## Oscp1, Protein OSCP1, Mus musculus [Q8BHW2]

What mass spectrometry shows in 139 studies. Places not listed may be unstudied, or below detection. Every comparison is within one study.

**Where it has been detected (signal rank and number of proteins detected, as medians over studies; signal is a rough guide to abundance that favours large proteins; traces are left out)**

• olfactory bulb | no. 770 of 3600 (3 studies, 700 to 800)
• round spermatids | no. 1100 of 6100 (2 studies, 820 to 1400)
• midbrain | no. 1100 of 5100 (1 study)
• forebrain | no. 1500 of 7600 (1 study)
• striatum | no. 1600 of 5700 (7 studies, 1000 to 3300)
• thalamus | no. 2000 of 8800 (1 study)
• testis | no. 1600 of 5500 (6 studies, 1200 to 2100)
• hypothalamus | no. 1900 of 6200 (6 studies, 1500 to 3000)
• nucleus accumbens | no. 1900 of 5400 (1 study)
• cerebral cortex | no. 2300 of 6300 (11 studies, middle half 2200 to 3000)
• brain | no. 2300 of 5800 (34 studies, middle half 1900 to 2500)
• cerebellum | no. 2400 of 6300 (4 studies, 2000 to 3700)
• corpus callosum | no. 2200 of 5100 (2 studies, 2000 to 2400)
• spinal cord | no. 2300 of 5400 (2 studies)
• prefrontal cortex | no. 2400 of 5600 (4 studies, 1800 to 3200)
• dorsal root ganglion | no. 3000 of 8800 (2 studies, 2500 to 3600)
• astrocytes | no. 2600 of 6400 (2 studies, 1800 to 3400)
• forebrain excitatory neurons | no. 2300 of 4700 (1 study)
• hippocampus | no. 2500 of 4800 (29 studies, middle half 2000 to 2700)
• cortex | no. 2400 of 4200 (1 study)
• dentate gyrus granule cell layer | no. 2300 of 3700 (1 study)
• spermatocytes | no. 3200 of 7000 (1 study)
• retina | no. 3300 of 7300 (3 studies, 2900 to 4000)
• neural retina | no. 3100 of 6200 (2 studies, 2600 to 3500)
• spermatogonia | no. 3400 of 7300 (1 study)
• cortical astrocytes | no. 3300 of 6500 (1 study)
• cultured hippocampal neurons | no. 2700 of 4400 (1 study)
• kidney | no. 4300 of 11000 (1 study)
• nucleus pulposus | no. 2700 of 4300 (1 study)
• liver | no. 3900 of 8100 (2 studies, 3600 to 4100)
• hippocampal neurons | no. 3700 of 7300 (2 studies, 3400 to 4100)
• cortical neurons | no. 4100 of 7700 (2 studies, 3800 to 4400)
• sciatic nerve | no. 3900 of 7000 (3 studies, 3700 to 4200)
• dentate gyrus | no. 3200 of 4700 (1 study)
• embryo head | no. 4200 of 7400 (1 study)
• hippocampal graft (Homo sapiens with Mus musculus) | no. 4300 of 7600 (1 study)
• primary neurons | no. 4900 of 9200 (1 study)
• IMG microglial cells | no. 4700 of 8100 (1 study)
• embryonic fibroblasts | no. 4100 of 6000 (2 studies, 2800 to 5400)
• MIN6 cells | no. 4900 of 8300 (1 study)
• embryonic stem cells | no. 4300 of 6400 (1 study)
• lung fibroblasts | no. 4600 of 7100 (1 study)
• thoracic aorta | no. 5200 of 7900 (1 study)
• glomeruli | no. 6000 of 9700 (1 study)

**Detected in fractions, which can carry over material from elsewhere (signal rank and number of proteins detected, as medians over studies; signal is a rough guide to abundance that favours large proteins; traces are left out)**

• hippocampus, cytosol | no. 1300 of 7800 (1 study)
• cerebral cortex, cytosol | no. 1300 of 8200 (1 study)
• cerebral cortex, synaptoneurosomes | no. 2100 of 8600 (1 study)
• cerebral cortex, synaptosomes | no. 2200 of 8100 (1 study)

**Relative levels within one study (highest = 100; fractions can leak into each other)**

• brain 100, liver 28, kidney 26
• brain 100, lung 26, large intestine 24, stomach 22
• dorsal spinal cord 100, dorsal root ganglion 73, sciatic nerve 67
• olfactory bulb 100, septum 49, striatum 49, tectum 46, down to cerebellum 21

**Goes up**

• sciatic nerve of C57BL/6J mice; 14-week-old vs 4-week-old females: 1.7x (n=3)
• sorted male germ cells from mouse testis; early pachytene vs zygotene spermatocytes: 2.1x (n=3)

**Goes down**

• testis of 11-month-old male mice; human aromatase overexpression (AROM+) vs wild type: 2.3x (n=3)
• testis of six-week-old male C57 mice; NHWD870 (4 mg/kg, 3 weeks) vs untreated: 1.5x (n=3)

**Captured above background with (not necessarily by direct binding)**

• streptavidin pull-downs of biotinylated proteins from cortex of adult mice with astrocyte-specific AAV expression; astrocyte TurboID pull-down vs tdTomato control pull-down, both PBS-injected: 2.9x (n=3)
• streptavidin pull-downs from ventral midbrain of adult mice with APEX2 expressed in dopaminergic neurons; APEX2 labeling vs APEX2-negative control: quantified only in VM APEX2 (n=4)

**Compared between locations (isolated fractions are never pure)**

• Mus musculus; isolated brain endothelial cells vs full brain tissue: 3.9x lower (n=4)
• Mus musculus; cerebellum vs frontal cortex: 1.9x lower (n=8)
• Mus musculus; kidney vs brain: 3.7x lower (n=2)
• Mus musculus; kidney vs brain: 4x lower (n=2)
• Mus musculus; liver vs brain: 2.2x lower (n=2)
• Mus musculus; liver vs brain: 3.6x lower (n=2)